At2g39960 (Signal peptidase complex subunit 2), Arabidopsis thaliana

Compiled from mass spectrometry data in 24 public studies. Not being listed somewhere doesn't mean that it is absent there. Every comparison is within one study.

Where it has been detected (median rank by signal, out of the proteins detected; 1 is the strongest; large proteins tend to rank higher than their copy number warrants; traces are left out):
* seedling; no. 1400 of 5000 (8 studies, middle half 1300 to 2000)
* mature pollen; no. 1200 of 3700 (1 study)
* seed; no. 2100 of 7800 (1 study)
* cell suspension culture; no. 1800 of 4800 (1 study)
* root; no. 1900 of 4800 (5 studies, 1500 to 3400)
* shoot; no. 2500 of 6000 (3 studies, 2000 to 3400)
* leaf; no. 2100 of 3800 (2 studies, 1800 to 2500)
* rosette; no. 2500 of 4600 (2 studies, 2100 to 3000)
* whole plant; no. 3200 of 4900 (3 studies, 880 to 3400)

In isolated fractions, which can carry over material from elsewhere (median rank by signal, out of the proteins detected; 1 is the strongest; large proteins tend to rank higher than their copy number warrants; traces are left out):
* seed, polysomes; no. 1200 of 5300 (1 study)
* seed, monosomes; no. 1600 of 6300 (1 study)

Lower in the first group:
* seeds of Arabidopsis thaliana accession Cvi-0 vs seeds of Arabidopsis thaliana accession Col-0 | Cvi-0 vs Col-0, imbibed seeds, polysomal fraction | 2.1x (n=3)
* Arabidopsis thaliana Col-0 plants | carbon starvation vs control with carbon | 2.6x (n=4)
* Arabidopsis thaliana plants | carbon starvation vs control with carbon, in atg7 knockout | 1.9x (n=4)

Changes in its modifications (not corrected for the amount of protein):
* K181 ubiquitination (K-ε-GG) (P58684): 10-day-old Arabidopsis thaliana seedlings | dexamethasone (10 µM, 6 h, VND7 induction) vs mock, in VND7-VP16-GR line | 1.7x higher (n=4)